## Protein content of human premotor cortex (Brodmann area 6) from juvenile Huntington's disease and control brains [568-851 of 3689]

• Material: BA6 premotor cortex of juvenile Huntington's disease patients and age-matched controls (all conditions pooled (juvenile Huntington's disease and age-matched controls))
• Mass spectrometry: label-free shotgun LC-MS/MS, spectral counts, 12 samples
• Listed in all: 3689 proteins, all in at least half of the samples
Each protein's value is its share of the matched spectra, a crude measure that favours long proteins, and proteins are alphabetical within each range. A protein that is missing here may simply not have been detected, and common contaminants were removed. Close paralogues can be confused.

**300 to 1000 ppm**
• ABLIM2
• ACACA
• ACADVL
• ACAT2
• ACSL3
• ACSL6
• AGK
• AGRN
• AHSA1
• AIFM1
• AK3
• AKR1A1
• AKR7A2
• ALAD
• ALCAM
• ANKS1B
• ANLN
• ANXA2
• ANXA7
• AP1G1
• AP1M1
• APP
• AQP4
• ARHGAP1
• ARHGAP35
• ARL8B
• ARPC4
• ATP1B2
• ATP2B3
• ATP5ME
• ATP6V1F
• BDH1
• BLVRB
• BSG
• C1QBP
• CACYBP
• CADM1
• CADM4
• CALB1
• CAPNS1
• CAPZA1
• CCT2
• CDC37
• CDC42
• CDH13
• CDH2
• CEND1
• CHGA
• CISD1
• CLTA
• CNRIP1
• COL1A1
• COL4A2
• COL6A1
• COPS2
• COPS4
• CORO1C
• CORO2B
• COX5A
• COX6B1
• CPE
• CPNE5
• CRAT
• CRKL
• CTBP1
• CUL2
• CUL3
• CUL5
• DBNL
• DCXR
• DDX17
• DECR1
• DGKB
• DGLUCY
• DNAJB2
• DNAJC11
• DSTN
• EEF1B2
• EFHD2
• EHD1
• EIF4H
• EIF5A
• ENOPH1
• ESYT1
• ETFA
• EXOC4
• FARP1
• FKBP1A
• FXYD6
• G6PD
• GABBR2
• GAS7
• GET3
• GJA1
• GLO1
• GMFB
• GNAI1
• GNB4
• GNL1
• GPHN
• GPM6A
• GPR158
• GPX1
• GPX4
• GRIPAP1
• GRM3
• GSK3A
• GSTO1
• H2AC21
• H3-3A
• HACD3
• HADH
• HAPLN2
• HBD
• HEPACAM
• HIBADH
• HMGB1
• HMOX2
• HNRNPD
• HNRNPH1
• HP
• HP1BP3
• HSD17B10
• HSDL2
• HSPB1
• HSPE1
• HTT
• IARS1
• IGKC
• IPO7
• KCNA2
• KCTD16
• KIAA0513
• KIF2A
• LANCL2
• LARP1
• LARS1
• LGI1
• LHPP
• LLGL1
• LMNB2
• MACROH2A1
• MAOA
• MAP1S
• MAP2K4
• MAPK10
• MAT2A
• MFN2
• MGLL
• MGST3
• MIF
• MPI
• MYL12B/MYL12A
• NAMPT
• NAXD
• NAXE
• NBEA
• NCALD
• NCEH1
• NCKIPSD
• NCL
• NDRG3
• NDUFA12
• NDUFA6
• NDUFA7
• NDUFB10
• NDUFB9
• NDUFS8
• NDUFV2
• NECTIN1
• NGEF
• NIPSNAP2
• NPM1
• NPTX1
• NSFL1C
• OAT
• OLFM1
• OMG
• OPALIN
• PAFAH1B3
• PALS2
• PCDH1
• PCSK1N
• PDIA4
• PDIA6
• PFN1
• PGRMC1
• PHACTR1
• PIN1
• PIP4K2A
• PLCD1
• PNPO
• PPME1
• PPP1CB
• PPP1R9B
• PPP3CB
• PPP5C
• PRDX5
• PRKCA
• PRKCE
• PRPS1
• PSIP1
• PSMA1
• PSMA7
• PSMC3
• PSMC4
• PSMC5
• PSMD11
• PSMD13
• PSMD3
• PTK2B
• PTPA
• PTPN23
• PTPRS
• RAB10
• RAB11B
• RAB3A
• RAB6A
• RAN
• RAP1B
• RAP1GAP
• RASAL1
• RDX
• RGS7
• RHOA
• RIMS1
• RNH1
• RPL6
• RPLP0
• RPN1
• RPS18
• RPS27A
• SAMM50
• SARS1
• SARS2
• SCAI
• SCCPDH
• SET
• SFPQ
• SH3GL3
• SHTN1
• SLC25A4
• SLC4A1
• SLC4A10
• SLC6A17
• SNCA
• SNCB
• SND1
• SPARCL1
• SPTB
• SRGAP3
• SRI
• SRSF1
• SSBP1
• ST13
• STRAP
• STX12
• STXBP5
• SUGT1
• SULT4A1
• SYN3
• SYNE1
• SYT7
• THY1
• TJP1
• TMEM30A
• TPM4
• TPP2
• TPPP3
• TXNL1
• UBA6
• UBE2N
• UBQLN1
• UBR4
• UBXN6
• UGGT1
• UQCRB
• VARS1
• VAT1L
• VPS26B
• VPS4A
• WASF1
• WDR44
• XPNPEP1